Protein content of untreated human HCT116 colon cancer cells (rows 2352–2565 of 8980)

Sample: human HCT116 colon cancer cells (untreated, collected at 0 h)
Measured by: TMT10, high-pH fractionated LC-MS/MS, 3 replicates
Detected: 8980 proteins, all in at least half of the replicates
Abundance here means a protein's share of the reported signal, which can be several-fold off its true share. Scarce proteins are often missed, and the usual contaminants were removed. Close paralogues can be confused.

| Rank | Gene | Protein | Share (ppm) |
| --- | --- | --- | --- |
| 2352 | ARFGAP1 | ADP-ribosylation factor GTPase-activating protein 1 | 83 |
| 2353 | NIT1 | Deaminated glutathione amidase | 82 |
| 2354 | LRRC40 | Leucine-rich repeat-containing protein 40 | 82 |
| 2355 | SNTB2 | Beta-2-syntrophin | 82 |
| 2356 | WTAP | Pre-mRNA-splicing regulator WTAP | 82 |
| 2357 | WBP11 | WW domain-binding protein 11 | 82 |
| 2358 | KIN | DNA/RNA-binding protein KIN17 | 82 |
| 2359 | DLG1 | Disks large homolog 1 | 82 |
| 2360 | ERRFI1 | ERBB receptor feedback inhibitor 1 | 82 |
| 2361 | UBR1 | E3 ubiquitin-protein ligase UBR1 | 82 |
| 2362 | DDX55 | ATP-dependent RNA helicase DDX55 | 82 |
| 2363 | WDR6 | tRNA (34-2'-O)-methyltransferase regulator WDR6 | 82 |
| 2364 | NDUFB10 | NADH dehydrogenase [ubiquinone] 1 beta subcomplex subunit 10 | 82 |
| 2365 | ISYNA1 | Inositol-3-phosphate synthase 1 | 82 |
| 2366 | KLC4 | Kinesin light chain 4 | 82 |
| 2367 | IDI1 | Isopentenyl-diphosphate Delta-isomerase 1 | 82 |
| 2368 | PCF11 | Pre-mRNA cleavage complex 2 protein Pcf11 | 82 |
| 2369 | TRMT1L | tRNA (guanine(27)-N(2))-dimethyltransferase | 82 |
| 2370 | SNX27 | Sorting nexin-27 | 82 |
| 2371 | CHTOP | Chromatin target of PRMT1 protein | 82 |
| 2372 | WDR70 | WD repeat-containing protein 70 | 82 |
| 2373 | PPP4R1 | Serine/threonine-protein phosphatase 4 regulatory subunit 1 | 81 |
| 2374 | NIPSNAP2 | Protein NipSnap homolog 2 | 81 |
| 2375 | EXOC8 | Exocyst complex component 8 | 81 |
| 2376 | ACY1 | Aminoacylase-1 | 81 |
| 2377 | IWS1 | Protein IWS1 homolog | 81 |
| 2378 | ZNHIT6 | Box C/D snoRNA protein 1 | 81 |
| 2379 | PELO | Protein pelota homolog | 81 |
| 2380 | LTV1 | Protein LTV1 homolog | 81 |
| 2381 | TRIO | Triple functional domain protein | 81 |
| 2382 | BLVRA | Biliverdin reductase A | 81 |
| 2383 | CCNT1 | Cyclin-T1 | 81 |
| 2384 | METTL13 | eEF1A lysine and N-terminal methyltransferase | 81 |
| 2385 | COX5A | Cytochrome c oxidase subunit 5A, mitochondrial | 81 |
| 2386 | EMD | Emerin | 81 |
| 2387 | NXN | Nucleoredoxin | 81 |
| 2388 | FXR2 | RNA-binding protein FXR2 | 81 |
| 2389 | HAUS6 | HAUS augmin-like complex subunit 6 | 80 |
| 2390 | SLC25A22 | Mitochondrial glutamate carrier 1 | 80 |
| 2391 | PCYT2 | Ethanolamine-phosphate cytidylyltransferase | 80 |
| 2392 | SEC24B | Protein transport protein Sec24B | 80 |
| 2393 | GOLGA2 | Golgin subfamily A member 2 | 80 |
| 2394 | SEC24D | Protein transport protein Sec24D | 80 |
| 2395 | SYPL1 | Synaptophysin-like protein 1 | 80 |
| 2396 | MRPS25 | Small ribosomal subunit protein mS25 | 80 |
| 2397 | EHBP1L1 | EH domain-binding protein 1-like protein 1 | 80 |
| 2398 | CDK6 | Cyclin-dependent kinase 6 | 80 |
| 2399 | SRGAP2 | SLIT-ROBO Rho GTPase-activating protein 2 | 80 |
| 2400 | SERPINE2 | Glia-derived nexin | 80 |
| 2401 | TELO2 | Telomere length regulation protein TEL2 homolog | 80 |
| 2402 | RDH11 | Retinol dehydrogenase 11 | 79 |
| 2403 | FOCAD | Focadhesin | 79 |
| 2404 | ZNF8 | Zinc finger protein 8 | 79 |
| 2405 | QDPR | Dihydropteridine reductase | 79 |
| 2406 | ELOA | Elongin-A | 79 |
| 2407 | YAP1 | Transcriptional coactivator YAP1 | 79 |
| 2408 | TM9SF2 | Transmembrane 9 superfamily member 2 | 79 |
| 2409 | TBC1D9B | TBC1 domain family member 9B | 79 |
| 2410 | PRORP | Mitochondrial ribonuclease P catalytic subunit | 79 |
| 2411 | FAM114A2 | Protein FAM114A2 | 79 |
| 2412 | COX6B1 | Cytochrome c oxidase subunit 6B1 | 79 |
| 2413 | ZC3H13 | Zinc finger CCCH domain-containing protein 13 | 79 |
| 2414 | DIABLO | Diablo IAP-binding mitochondrial protein | 79 |
| 2415 | PPIL1 | Peptidyl-prolyl cis-trans isomerase-like 1 | 79 |
| 2416 | PRKAA1 | 5'-AMP-activated protein kinase catalytic subunit alpha-1 | 79 |
| 2417 | GNE | Bifunctional UDP-N-acetylglucosamine 2-epimerase/N-acetylmannosamine kinase | 79 |
| 2418 | FAM50A | Protein FAM50A | 79 |
| 2419 | EARS2 | Nondiscriminating glutamyl-tRNA synthetase EARS2, mitochondrial | 79 |
| 2420 | BRD4 | Bromodomain-containing protein 4 | 78 |
| 2421 | ERAP1 | Endoplasmic reticulum aminopeptidase 1 | 78 |
| 2422 | FIP1L1 | Pre-mRNA 3'-end-processing factor FIP1 | 78 |
| 2423 | PPT1 | Palmitoyl-protein thioesterase 1 | 78 |
| 2424 | SCAF11 | Protein SCAF11 | 78 |
| 2425 | EIF2AK4 | eIF-2-alpha kinase GCN2 | 78 |
| 2426 | PPP3R1 | Calcineurin subunit B type 1 | 78 |
| 2427 | SRC | Proto-oncogene tyrosine-protein kinase Src | 78 |
| 2428 | TMEM43 | Transmembrane protein 43 | 78 |
| 2429 | SLC38A2 | Sodium-coupled neutral amino acid symporter 2 | 78 |
| 2430 | HEXA | Beta-hexosaminidase subunit alpha | 78 |
| 2431 | PUS1 | Pseudouridylate synthase 1 homolog | 78 |
| 2432 | ATR | Serine/threonine-protein kinase ATR | 78 |
| 2433 | ABHD14B | Putative protein-lysine deacylase ABHD14B | 78 |
| 2434 | DHX32 | Putative pre-mRNA-splicing factor ATP-dependent RNA helicase DHX32 | 78 |
| 2435 | CD151 | CD151 antigen | 78 |
| 2436 | NUDCD3 | NudC domain-containing protein 3 | 78 |
| 2437 | DBNL | Drebrin-like protein | 78 |
| 2438 | ITCH | E3 ubiquitin-protein ligase Itchy homolog | 78 |
| 2439 | MRPS34 | Small ribosomal subunit protein mS34 | 78 |
| 2440 | IRF2BP1 | Interferon regulatory factor 2-binding protein 1 | 78 |
| 2441 | ZC3HC1 | Zinc finger C3HC-type protein 1 | 77 |
| 2442 | IL18 | Interleukin-18 | 77 |
| 2443 | HNRNPLL | Heterogeneous nuclear ribonucleoprotein L-like | 77 |
| 2444 | EXOSC5 | Exosome complex component RRP46 | 77 |
| 2445 | ABCC4 | ATP-binding cassette sub-family C member 4 | 77 |
| 2446 | TMED4 | Transmembrane emp24 domain-containing protein 4 | 77 |
| 2447 | VPS18 | Vacuolar protein sorting-associated protein 18 homolog | 77 |
| 2448 | BRD2 | Bromodomain-containing protein 2 | 77 |
| 2449 | HADH | Hydroxyacyl-coenzyme A dehydrogenase, mitochondrial | 77 |
| 2450 | ATXN2 | Ataxin-2 | 77 |
| 2451 | NARS2 | Asparaginyl-tRNA synthetase | 77 |
| 2452 | TMX3 | Protein disulfide-isomerase TMX3 | 77 |
| 2453 | PPP2R1B | Serine/threonine-protein phosphatase 2A 65 kDa regulatory subunit A beta isoform | 77 |
| 2454 | UFC1 | Ubiquitin-fold modifier-conjugating enzyme 1 | 77 |
| 2455 | PI4KA | Phosphatidylinositol 4-kinase alpha | 77 |
| 2456 | DBR1 | Lariat debranching enzyme | 77 |
| 2457 | MRPS2 | Small ribosomal subunit protein uS2m | 77 |
| 2458 | PLXNA1 | Plexin-A1 | 77 |
| 2459 | CMSS1 | Protein CMSS1 | 77 |
| 2460 | ATL2 | Atlastin-2 | 77 |
| 2461 | THOC6 | THO complex subunit 6 | 77 |
| 2462 | SPATS2 | Spermatogenesis-associated serine-rich protein 2 | 77 |
| 2463 | ENSA | Alpha-endosulfine | 77 |
| 2464 | IQGAP3 | Ras GTPase-activating-like protein IQGAP3 | 77 |
| 2465 | YTHDF3 | YTH domain-containing family protein 3 | 77 |
| 2466 | INCENP | Inner centromere protein | 77 |
| 2467 | HDHD5 | Haloacid dehalogenase-like hydrolase domain-containing 5 | 77 |
| 2468 | SREK1 | Splicing regulatory glutamine/lysine-rich protein 1 | 77 |
| 2469 | SUMF2 | Inactive C-alpha-formylglycine-generating enzyme 2 | 77 |
| 2470 | WDR44 | WD repeat-containing protein 44 | 77 |
| 2471 | EIF2B1 | Translation initiation factor eIF2B subunit alpha | 77 |
| 2472 | HSD17B12 | Very-long-chain 3-oxoacyl-CoA reductase | 77 |
| 2473 | PDCL3 | Phosducin-like protein 3 | 77 |
| 2474 | TAX1BP1 | Tax1-binding protein 1 | 77 |
| 2475 | RNASEH2A | Ribonuclease H2 subunit A | 77 |
| 2476 | NCBP3 | Nuclear cap-binding protein subunit 3 | 77 |
| 2477 | EXOC1 | Exocyst complex component 1 | 77 |
| 2478 | HEBP1 | Heme-binding protein 1 | 77 |
| 2479 | HMCES | Abasic site processing protein HMCES | 77 |
| 2480 | HEXD | Hexosaminidase D | 77 |
| 2481 | CD46 | Membrane cofactor protein | 76 |
| 2482 | ARFGEF2 | Brefeldin A-inhibited guanine nucleotide-exchange protein 2 | 76 |
| 2483 | EXOC2 | Exocyst complex component 2 | 76 |
| 2484 | NAA35 | N-alpha-acetyltransferase 35, NatC auxiliary subunit | 76 |
| 2485 | AKT1 | RAC-alpha serine/threonine-protein kinase | 76 |
| 2486 | CSRP1 | Cysteine and glycine-rich protein 1 | 76 |
| 2487 | PSMD9 | 26S proteasome non-ATPase regulatory subunit 9 | 76 |
| 2488 | NEDD1 | Protein NEDD1 | 76 |
| 2489 | AIFM2 | Ferroptosis suppressor protein 1 | 76 |
| 2490 | UBFD1 | Ubiquitin domain-containing protein UBFD1 | 76 |
| 2491 | FNDC3A | Fibronectin type-III domain-containing protein 3A | 76 |
| 2492 | MYCBP2 | E3 ubiquitin-protein ligase MYCBP2 | 76 |
| 2493 | DDX51 | ATP-dependent RNA helicase DDX51 | 76 |
| 2494 | JAK1 | Tyrosine-protein kinase JAK1 | 76 |
| 2495 | TMSB4X | Thymosin beta-4 | 76 |
| 2496 | FHOD1 | FH1/FH2 domain-containing protein 1 | 76 |
| 2497 | SDE2 | Splicing regulator SDE2 | 76 |
| 2498 | UBE2T | Ubiquitin-conjugating enzyme E2 T | 76 |
| 2499 | MTX1 | Metaxin-1 | 76 |
| 2500 | IKBIP | Inhibitor of nuclear factor kappa-B kinase-interacting protein | 76 |
| 2501 | DCK | Deoxycytidine kinase | 76 |
| 2502 | ARID4B | AT-rich interactive domain-containing protein 4B | 75 |
| 2503 | CPSF4 | Cleavage and polyadenylation specificity factor subunit 4 | 75 |
| 2504 | SH3GLB2 | Endophilin-B2 | 75 |
| 2505 | ALDH4A1 | Delta-1-pyrroline-5-carboxylate dehydrogenase, mitochondrial | 75 |
| 2506 | DHX33 | ATP-dependent RNA helicase DHX33 | 75 |
| 2507 | SLMAP | Sarcolemmal membrane-associated protein | 75 |
| 2508 | PGLS | 6-phosphogluconolactonase | 75 |
| 2509 | PICALM | Phosphatidylinositol-binding clathrin assembly protein | 75 |
| 2510 | CELSR2 | Cadherin EGF LAG seven-pass G-type receptor 2 | 75 |
| 2511 | MIA2 | Melanoma inhibitory activity protein 2 | 75 |
| 2512 | VPS4A | Vacuolar protein sorting-associated protein 4A | 75 |
| 2513 | RABGGTA | Geranylgeranyl transferase type-2 subunit alpha | 75 |
| 2514 | CRTAP | Cartilage-associated protein | 75 |
| 2515 | MRPL37 | Large ribosomal subunit protein mL37 | 75 |
| 2516 | ARF6 | ADP-ribosylation factor 6 | 75 |
| 2517 | CBL | E3 ubiquitin-protein ligase CBL | 75 |
| 2518 | TASOR2 | Protein TASOR 2 | 75 |
| 2519 | USP3 | Ubiquitin carboxyl-terminal hydrolase 3 | 75 |
| 2520 | RNGTT | mRNA-capping enzyme | 75 |
| 2521 | AKAP8 | A-kinase anchor protein 8 | 75 |
| 2522 | DHX57 | Putative ATP-dependent RNA helicase DHX57 | 75 |
| 2523 | WDR48 | WD repeat-containing protein 48 | 75 |
| 2524 | GTF3C2 | General transcription factor 3C polypeptide 2 | 75 |
| 2525 | DYNC1LI2 | Cytoplasmic dynein 1 light intermediate chain 2 | 75 |
| 2526 | SUCLG1 | Succinate--CoA ligase [ADP/GDP-forming] subunit alpha, mitochondrial | 75 |
| 2527 | GNAI1 | Guanine nucleotide-binding protein G(i) subunit alpha-1 | 75 |
| 2528 | LANCL1 | Glutathione S-transferase LANCL1 | 75 |
| 2529 | SEC22B | Vesicle-trafficking protein SEC22b | 75 |
| 2530 | VPS33B | Vacuolar protein sorting-associated protein 33B | 75 |
| 2531 | MAN2A1 | Alpha-mannosidase 2 | 74 |
| 2532 | CHEK1 | Serine/threonine-protein kinase Chk1 | 74 |
| 2533 | NPTN | Neuroplastin | 74 |
| 2534 | POLA2 | DNA polymerase alpha subunit B | 74 |
| 2535 | MRPL1 | Large ribosomal subunit protein uL1m | 74 |
| 2536 | SLC39A11 | Zinc transporter ZIP11 | 74 |
| 2537 | KIF20B | Kinesin-like protein KIF20B | 74 |
| 2538 | IKBKG | NF-kappa-B essential modulator | 74 |
| 2539 | HEATR5B | HEAT repeat-containing protein 5B | 74 |
| 2540 | SMG8 | Nonsense-mediated mRNA decay factor SMG8 | 74 |
| 2541 | A0A1W2PRB8 | Cofactor required for Sp1 transcriptional activation subunit 6 | 74 |
| 2542 | SLC25A1 | Tricarboxylate transport protein, mitochondrial | 74 |
| 2543 | CKAP2 | Cytoskeleton-associated protein 2 | 74 |
| 2544 | MCCC2 | Methylcrotonoyl-CoA carboxylase beta chain, mitochondrial | 74 |
| 2545 | SRPRB | Signal recognition particle receptor subunit beta | 74 |
| 2546 | SCAF4 | SR-related and CTD-associated factor 4 | 74 |
| 2547 | CTDP1 | RNA polymerase II subunit A C-terminal domain phosphatase | 74 |
| 2548 | ZNRD2 | Protein ZNRD2 | 74 |
| 2549 | TACC1 | Transforming acidic coiled-coil-containing protein 1 | 74 |
| 2550 | PALS2 | Protein PALS2 | 74 |
| 2551 | MYL6B | Myosin light chain 6B | 74 |
| 2552 | PRCP | Lysosomal Pro-X carboxypeptidase | 74 |
| 2553 | SCAF8 | SR-related and CTD-associated factor 8 | 74 |
| 2554 | ACAD11 | Acyl-CoA dehydrogenase family member 11 | 74 |
| 2555 | UBE2V1 | Ubiquitin-conjugating enzyme E2 variant 1 | 74 |
| 2556 | ECT2 | Protein ECT2 | 74 |
| 2557 | GPC1 | Glypican-1 | 74 |
| 2558 | CBX8 | Chromobox protein homolog 8 | 74 |
| 2559 | RBFOX2 | RNA binding protein fox-1 homolog 2 | 74 |
| 2560 | ARHGEF10 | Rho guanine nucleotide exchange factor 10 | 73 |
| 2561 | SH2D4A | SH2 domain-containing protein 4A | 73 |
| 2562 | PAPSS2 | Bifunctional 3'-phosphoadenosine 5'-phosphosulfate synthase 2 | 73 |
| 2563 | RPA2 | Replication protein A 32 kDa subunit | 73 |
| 2564 | NSRP1 | Nuclear speckle splicing regulatory protein 1 | 73 |
| 2565 | PFDN1 | Prefoldin subunit 1 | 73 |